# P01799 – Ig heavy chain V-III region ABE-47N, Mus musculus

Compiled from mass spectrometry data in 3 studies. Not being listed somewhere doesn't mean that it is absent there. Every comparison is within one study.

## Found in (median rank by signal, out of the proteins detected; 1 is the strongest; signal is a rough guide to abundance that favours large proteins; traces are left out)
• feces (Mus musculus with microbial community) [rank 100 of 170 (1 study)]
• naive CD4+ T cells [rank 1600 of 3100 (1 study)]

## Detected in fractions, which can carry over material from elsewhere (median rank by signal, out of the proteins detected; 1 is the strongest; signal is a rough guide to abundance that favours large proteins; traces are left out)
• blood plasma, extracellular vesicles [rank 180 of 670 (1 study)]